== ICAM1 (Intercellular adhesion molecule 1), Canis lupus ==

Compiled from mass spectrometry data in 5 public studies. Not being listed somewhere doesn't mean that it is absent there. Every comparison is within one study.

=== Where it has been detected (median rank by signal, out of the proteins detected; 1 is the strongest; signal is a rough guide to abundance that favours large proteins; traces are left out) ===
- mammary tumor; no. 380 of 2000 (1 study)
- endothelial colony-forming cells; no. 1200 of 7200 (1 study)

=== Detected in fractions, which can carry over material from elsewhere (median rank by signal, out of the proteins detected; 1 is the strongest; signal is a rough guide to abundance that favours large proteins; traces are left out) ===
- dog uterine stromal cells, extracellular vesicles; no. 120 of 2200 (1 study)
- MDCK cells, extracellular vesicles; no. 76 of 570 (1 study)

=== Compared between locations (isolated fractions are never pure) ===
- pooled cerebrospinal fluid from dogs; SEC fraction 3 vs SEC fraction 5: 24-fold higher (n=3)